## yadG – ABC transporter-ATP binding subunit, Pseudomonas putida [Q88LN4]

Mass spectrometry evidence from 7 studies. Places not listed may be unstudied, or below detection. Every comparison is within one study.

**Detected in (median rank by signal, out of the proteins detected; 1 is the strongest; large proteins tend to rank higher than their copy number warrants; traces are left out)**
cultured cells  no. 1100 of 2100 (7 studies, 870 to 1500)

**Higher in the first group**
isoprenol vs no isoprenol [Pseudomonas putida KT2440 strain HGL0500 cultured in M9 glucose medium]: 1.7× (n=3)

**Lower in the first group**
CRISPRi PP_0812+PP_0815+PP_4189 vs control strain [Pseudomonas putida KT2440 CRISPRi strains engineered for isoprenol production]: 1.8× (n=3)